Mus musculus Ddx58 (Ddx58 protein)

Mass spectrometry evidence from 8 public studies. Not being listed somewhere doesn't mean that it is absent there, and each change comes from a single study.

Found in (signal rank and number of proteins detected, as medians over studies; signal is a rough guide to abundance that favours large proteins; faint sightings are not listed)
ML-1 cells | rank 470 of 7000 (1 study)
B cells | rank 550 of 7500 (1 study)
paw skin | rank 2900 of 6900 (2 studies, 2400 to 3400)
sciatic nerve | rank 3700 of 6800 (2 studies, 3600 to 3800)
Hepa 1-6 cells | rank 3100 of 4500 (1 study)
thalamus | rank 5500 of 8800 (1 study)

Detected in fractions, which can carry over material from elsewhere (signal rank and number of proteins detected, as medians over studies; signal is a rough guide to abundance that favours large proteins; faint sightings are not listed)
MH-S cells, extracellular vesicles | rank 660 of 4300 (1 study)

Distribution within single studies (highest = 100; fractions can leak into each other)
dorsal root ganglion 100, paw skin 86, sciatic nerve 43, dorsal spinal cord 13

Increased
TLR9 ligand added vs none, in Rock1 knockout B cells stimulated with anti-IgM and anti-CD40 — splenic CD23+ B cells from mice, purified and stimulated in vitro — 1.4× (n=4)
LPS (100 ng/ml, 24 h) vs untrained — macrophages differentiated in culture from mouse Hoxb8 progenitors with M-CSF — 6.2× (n=4)
poly(I:C) (10 µg/ml, 24 h) vs untrained — macrophages differentiated in culture from mouse Hoxb8 progenitors with M-CSF — 6.5× (n=4)

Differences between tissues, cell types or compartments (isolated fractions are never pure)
dorsal spinal cord vs dorsal root ganglia — Mus musculus — 7.9× lower (n=6)